**U6 snRNA-associated Sm-like protein LSm2 (smx5) in Danio rerio**

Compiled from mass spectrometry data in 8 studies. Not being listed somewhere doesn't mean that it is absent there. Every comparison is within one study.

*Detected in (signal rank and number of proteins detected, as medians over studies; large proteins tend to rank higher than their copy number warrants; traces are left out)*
  endothelial cells — no. 620 of 2000 (1 study)
  sperm — no. 1300 of 4700 (1 study)
  testis — no. 680 of 1100 (1 study)
  ventricle — no. 1900 of 5000 (1 study)
  atrium — no. 1900 of 5300 (1 study)
  eye — no. 1500 of 2700 (1 study)
  PAC2 cells — no. 2600 of 6400 (1 study)
  larval trunk — no. 2900 of 5700 (1 study)
  embryo — no. 2600 of 3800 (1 study)